**PRKCDBP – Protein kinase C delta-binding protein, Homo sapiens**

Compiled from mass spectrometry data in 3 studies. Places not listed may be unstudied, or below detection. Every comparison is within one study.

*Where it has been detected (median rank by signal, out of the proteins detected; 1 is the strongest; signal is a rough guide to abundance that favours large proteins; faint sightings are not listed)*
• CHME3 cells  rank 1800 of 3800 (1 study)
• SUM159PT cells  rank 4000 of 7200 (1 study)

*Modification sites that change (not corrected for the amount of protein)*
• S62 phosphorylation (E9PIE3): human HCT116 cells; Salmonella infection (2 h) vs uninfected: 1.7-fold higher (n=3)